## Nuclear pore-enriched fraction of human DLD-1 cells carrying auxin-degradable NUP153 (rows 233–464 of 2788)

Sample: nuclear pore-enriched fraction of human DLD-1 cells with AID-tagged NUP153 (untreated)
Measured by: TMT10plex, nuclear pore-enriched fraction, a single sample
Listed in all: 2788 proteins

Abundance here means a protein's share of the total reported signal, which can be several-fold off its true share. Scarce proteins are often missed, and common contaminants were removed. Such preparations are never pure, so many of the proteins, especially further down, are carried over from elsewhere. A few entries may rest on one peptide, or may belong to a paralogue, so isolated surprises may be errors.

rank	gene	protein id	name	abundance (ppm)
233	EVPL	Q92817	Envoplakin	630
234	RBM15	Q96T37	RNA-binding protein 15	630
235	KIF4A	O95239	Chromosome-associated kinesin KIF4A	630
236	KIAA1217	Q5T5P2	Sickle tail protein homolog	630
237	HDAC1	Q13547	Histone deacetylase 1	630
238	PPP1R12A	O14974	Protein phosphatase 1 regulatory subunit 12A	620
239	ZMYM2	Q9UBW7	Zinc finger MYM-type protein 2	620
240	CLTC	Q00610	Clathrin heavy chain 1	620
241	YLPM1	P49750	YLP motif-containing protein 1	610
242	TRIM28	Q13263	Transcription intermediary factor 1-beta	610
243	KIF2A	O00139	Kinesin-like protein KIF2A	610
244	MRE11	P49959	Double-strand break repair protein MRE11	610
245	SNW1	Q13573	SNW domain-containing protein 1	610
246	GPRC5A	Q8NFJ5	Retinoic acid-induced protein 3	610
247	SRSF1	Q07955	Serine/arginine-rich splicing factor 1	600
248	PBRM1	Q86U86	Protein polybromo-1	600
249	ADD3	Q9UEY8	Gamma-adducin	600
250	SMARCE1	Q969G3	SWI/SNF-related matrix-associated actin-dependent regulator of chromatin subfamily E member 1	600
251	PPHLN1	Q8NEY8	Periphilin-1	600
252	SNRNP40	Q96DI7	U5 small nuclear ribonucleoprotein 40 kDa protein	600
253	DDB1	Q16531	DNA damage-binding protein 1	590
254	BRD2	P25440	Bromodomain-containing protein 2	590
255	DDX46	Q7L014	Probable ATP-dependent RNA helicase DDX46	580
256	SIPA1L1	O43166	Signal-induced proliferation-associated 1-like protein 1	580
257	DBNL	Q9UJU6	Drebrin-like protein	580
258	ANXA2	P07355	Annexin A2	580
259	THOC5	Q13769	THO complex subunit 5	570
260	NUP62	P37198	Nuclear pore glycoprotein p62	570
261	ACTG1	P63261	Actin, cytoplasmic 2	570
262	ILF2	Q12905	Interleukin enhancer-binding factor 2	570
263	CHD2	O14647	Chromodomain-helicase-DNA-binding protein 2	560
264	SON	P18583	Protein SON	560
265	RBM39	Q14498	RNA-binding protein 39	560
266	THOC3	Q96J01	THO complex subunit 3	560
267	CLIP2	Q9UDT6	CAP-Gly domain-containing linker protein 2	560
268	HSP90AA1	P07900	Heat shock protein HSP 90-alpha	560
269	NXF1	Q9UBU9	Nuclear RNA export factor 1	550
270	NUP188	Q5SRE5	Nucleoporin NUP188	550
271	OCLN	Q16625	Occludin	550
272	NUP205	Q92621	Nuclear pore complex protein Nup205	550
273	RRP9	O43818	U3 small nucleolar RNA-interacting protein 2	540
274	PRPF4	O43172	U4/U6 small nuclear ribonucleoprotein Prp4	540
275	SMC5	Q8IY18	Structural maintenance of chromosomes protein 5	530
276	ACTN4	O43707	Alpha-actinin-4	530
277	CENPF	P49454	Centromere protein F	520
278	NUP88	Q99567	Nuclear pore complex protein Nup88	520
279	ABLIM1	O14639	Actin-binding LIM protein 1	520
280	XRCC1	P18887	DNA repair protein XRCC1	520
281	ERC1	Q8IUD2	ELKS/Rab6-interacting/CAST family member 1	510
282	CDH1	P12830	Cadherin-1	510
283	ZC3H11A	O75152	Zinc finger CCCH domain-containing protein 11A	510
284	CD59	P13987	CD59 glycoprotein	510
285	FAT1	Q14517	Protocadherin Fat 1	510
286	NUP210	Q8TEM1	Nuclear pore membrane glycoprotein 210	510
287	CTNND1	O60716	Catenin delta-1	510
288	EP400	Q96L91	E1A-binding protein p400	510
289	ARGLU1	Q9NWB6	Arginine and glutamate-rich protein 1	500
290	CEBPZ	Q03701	CCAAT/enhancer-binding protein zeta	500
291	ZNF185	O15231	Zinc finger protein 185	500
292	EIF2S3	P41091	Eukaryotic translation initiation factor 2 subunit 3	500
293	NOL8	Q76FK4	Nucleolar protein 8	490
294	MYH10	P35580	Myosin-10	490
295	MTHFD1	P11586	C-1-tetrahydrofolate synthase, cytoplasmic	490
296	IARS1	P41252	Isoleucine--tRNA ligase, cytoplasmic	490
297	SEPTIN2	Q15019	Septin-2	480
298	GTF3C1	Q12789	General transcription factor 3C polypeptide 1	480
299	SMU1	Q2TAY7	WD40 repeat-containing protein SMU1	480
300	WDR43	Q15061	WD repeat-containing protein 43	480
301	ZFR	Q96KR1	Zinc finger RNA-binding protein	480
302	DDX39B	Q13838	Spliceosome RNA helicase DDX39B	480
303	RNPS1	Q15287	RNA-binding protein with serine-rich domain 1	480
304	CAPZA1	P52907	F-actin-capping protein subunit alpha-1	480
305	WDR82	Q6UXN9	WD repeat-containing protein 82	480
306	RBM28	Q9NW13	RNA-binding protein 28	480
307	CROCC	Q5TZA2	Rootletin	480
308	AP2B1	P63010	AP-2 complex subunit beta	470
309	ZMYND8	Q9ULU4	MYND-type zinc finger-containing chromatin reader ZMYND8	470
310	ARPC2	O15144	Actin-related protein 2/3 complex subunit 2	470
311	HNRNPLL	Q8WVV9	Heterogeneous nuclear ribonucleoprotein L-like	470
312	LGALS8	O00214	Galectin-8	470
313	PPIG	Q13427	Peptidyl-prolyl cis-trans isomerase G	470
314	BPTF	Q12830	Nucleosome-remodeling factor subunit BPTF	470
315	CDC5L	Q99459	Cell division cycle 5-like protein	470
316	SH3KBP1	Q96B97	SH3 domain-containing kinase-binding protein 1	460
317	NIPBL	Q6KC79	Nipped-B-like protein	460
318	IK	Q13123	Protein Red	460
319	MAP7	Q14244	Ensconsin	460
320	PRPF6	O94906	Pre-mRNA-processing factor 6	460
321	RUVBL2	Q9Y230	RuvB-like 2	460
322	NUP107	P57740	Nuclear pore complex protein Nup107	460
323	TASOR	Q9UK61	Protein TASOR	460
324	PHF3	Q92576	PHD finger protein 3	460
325	SUPT6H	Q7KZ85	Transcription elongation factor SPT6	450
326	YARS1	P54577	Tyrosine--tRNA ligase, cytoplasmic	450
327	DLG1	Q12959	Disks large homolog 1	450
328	POGZ	Q7Z3K3	Pogo transposable element with ZNF domain	450
329	SF3A1	Q15459	Splicing factor 3A subunit 1	450
330	RACK1	P63244	Small ribosomal subunit protein RACK1	440
331	BRD4	O60885	Bromodomain-containing protein 4	440
332	USP39	Q53GS9	Ubiquitin carboxyl-terminal hydrolase 39	440
333	CD55	P08174	Complement decay-accelerating factor	440
334	PNKP	Q96T60	Bifunctional polynucleotide phosphatase/kinase	430
335	CTNNA1	P35221	Catenin alpha-1	430
336	PRP4K	Q13523	Serine/threonine-protein kinase PRP4 homolog	430
337	MED12	Q93074	Mediator of RNA polymerase II transcription subunit 12	430
338	SLTM	Q9NWH9	SAFB-like transcription modulator	430
339	CAPZA2	P47755	F-actin-capping protein subunit alpha-2	430
340	HMGB3	O15347	High mobility group protein B3	430
341	THOC6	Q86W42	THO complex subunit 6	430
342	WDR33	Q9C0J8	pre-mRNA 3' end processing protein WDR33	430
343	FARSB	Q9NSD9	Phenylalanine--tRNA ligase beta subunit	430
344	CSTF1	Q05048	Cleavage stimulation factor subunit 1	420
345	WDR5	P61964	WD repeat-containing protein 5	420
346	RPS3A	P61247	Small ribosomal subunit protein eS1	410
347	PCBP1	Q15365	Poly(rC)-binding protein 1	410
348	PLRG1	O43660	Pleiotropic regulator 1	410
349	ATAD2	Q6PL18	ATPase family AAA domain-containing protein 2	410
350	MYO18A	Q92614	Unconventional myosin-XVIIIa	410
351	GATAD2A	Q86YP4	Transcriptional repressor p66-alpha	410
352	DDX1	Q92499	ATP-dependent RNA helicase DDX1	400
353	PHF6	Q8IWS0	PHD finger protein 6	400
354	WDR1	O75083	WD repeat-containing protein 1	400
355	XRCC5	P13010	X-ray repair cross-complementing protein 5	400
356	LUC7L2	Q9Y383	Putative RNA-binding protein Luc7-like 2	400
357	EPS8	Q12929	Epidermal growth factor receptor kinase substrate 8	400
358	NUP155	O75694	Nuclear pore complex protein Nup155	400
359	RNF20	Q5VTR2	E3 ubiquitin-protein ligase BRE1A	400
360	SERBP1	Q8NC51	SERPINE1 mRNA-binding protein 1	400
361	EXOSC10	Q01780	Exosome complex component 10	400
362	STAG2	Q8N3U4	Cohesin subunit SA-2	400
363	DKC1	O60832	H/ACA ribonucleoprotein complex subunit DKC1	400
364	CSRP1	P21291	Cysteine and glycine-rich protein 1	390
365	LYAR	Q9NX58	Cell growth-regulating nucleolar protein	390
366	PRKAR2A	P13861	cAMP-dependent protein kinase type II-alpha regulatory subunit	390
367	SNRPD3	P62318	Small nuclear ribonucleoprotein Sm D3	390
368	PUF60	Q9UHX1	Poly(U)-binding-splicing factor PUF60	390
369	NUP37	Q8NFH4	Nucleoporin Nup37	380
370	MED1	Q15648	Mediator of RNA polymerase II transcription subunit 1	380
371	RNF40	O75150	E3 ubiquitin-protein ligase BRE1B	380
372	RPS27A	P62979	Ubiquitin-ribosomal protein eS31 fusion protein	380
373	HSPA9	P38646	Stress-70 protein, mitochondrial	380
374	MAP2	P11137	Microtubule-associated protein 2	380
375	AP2A1	O95782	AP-2 complex subunit alpha-1	380
376	CHD1	O14646	Chromodomain-helicase-DNA-binding protein 1	380
377	FLOT1	O75955	Flotillin-1	380
378	RANGAP1	P46060	Ran GTPase-activating protein 1	380
379	HEATR1	Q9H583	HEAT repeat-containing protein 1	370
380	NOL10	Q9BSC4	Nucleolar protein 10	370
381	API5	Q9BZZ5	Apoptosis inhibitor 5	370
382	TRRAP	Q9Y4A5	Transformation/transcription domain-associated protein	370
383	METAP1	P53582	Methionine aminopeptidase 1	370
384	FIP1L1	Q6UN15	Pre-mRNA 3'-end-processing factor FIP1	370
385	ASH2L	Q9UBL3	Set1/Ash2 histone methyltransferase complex subunit ASH2	370
386	PHLDB2	Q86SQ0	Pleckstrin homology-like domain family B member 2	370
387	AP2M1	Q96CW1	AP-2 complex subunit mu	370
388	CHD8	Q9HCK8	Chromodomain-helicase-DNA-binding protein 8	360
389	SRBD1	Q8N5C6	S1 RNA-binding domain-containing protein 1	360
390	NBN	O60934	Nibrin	360
391	RAD21	O60216	Double-strand-break repair protein rad21 homolog	350
392	EIF2S2	P20042	Eukaryotic translation initiation factor 2 subunit 2	350
393	QARS1	P47897	Glutamine--tRNA ligase	350
394	FXR1	P51114	RNA-binding protein FXR1	350
395	IMPDH2	P12268	Inosine-5'-monophosphate dehydrogenase 2	350
396	DDX18	Q9NVP1	ATP-dependent RNA helicase DDX18	350
397	MORC2	Q9Y6X9	ATPase MORC2	350
398	LUC7L3	O95232	Luc7-like protein 3	350
399	ADAR	P55265	Double-stranded RNA-specific adenosine deaminase	350
400	SEH1L	Q96EE3	Nucleoporin SEH1	350
401	HSP90B1	P14625	Endoplasmin	350
402	SIN3A	Q96ST3	Paired amphipathic helix protein Sin3a	350
403	UTP4	Q969X6	U3 small nucleolar RNA-associated protein 4 homolog	340
404	UTP14A	Q9BVJ6	U3 small nucleolar RNA-associated protein 14 homolog A	340
405	EPB41L2	O43491	Band 4.1-like protein 2	340
406	CPSF2	Q9P2I0	Cleavage and polyadenylation specificity factor subunit 2	340
407	GLUD1	P00367	Glutamate dehydrogenase 1, mitochondrial	340
408	NUP58	Q9BVL2	Nucleoporin p58/p45	340
409	PPP1R10	Q96QC0	Serine/threonine-protein phosphatase 1 regulatory subunit 10	340
410	EEF2	P13639	Elongation factor 2	340
411	NSD3	Q9BZ95	Histone-lysine N-methyltransferase NSD3	340
412	MPHOSPH10	O00566	U3 small nucleolar ribonucleoprotein protein MPP10	340
413	KIF23	Q02241	Kinesin-like protein KIF23	330
414	RAD23B	P54727	UV excision repair protein RAD23 homolog B	330
415	AATF	Q9NY61	Protein AATF	330
416	SMARCA2	P51531	SWI/SNF-related matrix-associated actin-dependent regulator of chromatin subfamily A member 2	330
417	TPX2	Q9ULW0	Targeting protein for Xklp2	330
418	RCC1	P18754	Regulator of chromosome condensation	330
419	ATRX	P46100	Transcriptional regulator ATRX	320
420	MYL12B	O14950	Myosin regulatory light chain 12B	320
421	CIT	O14578	Citron Rho-interacting kinase	320
422	PABPC1	P11940	Polyadenylate-binding protein 1	320
423	MTA1	Q13330	Metastasis-associated protein MTA1	320
424	PATJ	Q8NI35	InaD-like protein	320
425	GTF3C4	Q9UKN8	General transcription factor 3C polypeptide 4	320
426	KIF5B	P33176	Kinesin-1 heavy chain	320
427	U2SURP	O15042	U2 snRNP-associated SURP motif-containing protein	320
428	DIDO1	Q9BTC0	Death-inducer obliterator 1	320
429	EML4	Q9HC35	Echinoderm microtubule-associated protein-like 4	320
430	ZC3H15	Q8WU90	Zinc finger CCCH domain-containing protein 15	320
431	CDC42BPA	Q5VT25	Serine/threonine-protein kinase MRCK alpha	310
432	VIRMA	Q69YN4	Protein virilizer homolog	310
433	EPB41	P11171	Protein 4.1	310
434	PCF11	O94913	Pre-mRNA cleavage complex 2 protein Pcf11	310
435	MPHOSPH8	Q99549	M-phase phosphoprotein 8	310
436	TJP3	O95049	Tight junction protein ZO-3	310
437	CTR9	Q6PD62	RNA polymerase-associated protein CTR9 homolog	310
438	FEN1	P39748	Flap endonuclease 1	310
439	RDX	P35241	Radixin	310
440	RBBP4	Q09028	Histone-binding protein RBBP4	310
441	UTP25	Q68CQ4	U3 small nucleolar RNA-associated protein 25 homolog	310
442	RBM26	Q5T8P6	RNA-binding protein 26	300
443	MFAP1	P55081	Microfibrillar-associated protein 1	300
444	ZMYM4	Q5VZL5	Zinc finger MYM-type protein 4	300
445	RPS4X	P62701	Small ribosomal subunit protein eS4, X isoform	300
446	UTP15	Q8TED0	U3 small nucleolar RNA-associated protein 15 homolog	300
447	NOL11	Q9H8H0	Nucleolar protein 11	300
448	ARID2	Q68CP9	AT-rich interactive domain-containing protein 2	300
449	RAI14	Q9P0K7	Ankycorbin	300
450	KDM5A	P29375	Lysine-specific demethylase 5A	300
451	DCTN1	Q14203	Dynactin subunit 1	300
452	DNAJA3	Q96EY1	DnaJ homolog subfamily A member 3, mitochondrial	300
453	GATAD2B	Q8WXI9	Transcriptional repressor p66-beta	300
454	RPL3	P39023	Large ribosomal subunit protein uL3	300
455	ITGB4	P16144	Integrin beta-4	290
456	SRSF7	Q16629	Serine/arginine-rich splicing factor 7	290
457	SEPTIN8	Q92599	Septin-8	290
458	SNRPC	P09234	U1 small nuclear ribonucleoprotein C	290
459	PCNT	O95613	Pericentrin	290
460	GTF3C2	Q8WUA4	General transcription factor 3C polypeptide 2	290
461	DPF2	Q92785	Zinc finger protein ubi-d4	290
462	EIF3A	Q14152	Eukaryotic translation initiation factor 3 subunit A	290
463	UBAP2L	Q14157	Ubiquitin-associated protein 2-like	290
464	TRIM25	Q14258	E3 ubiquitin/ISG15 ligase TRIM25	290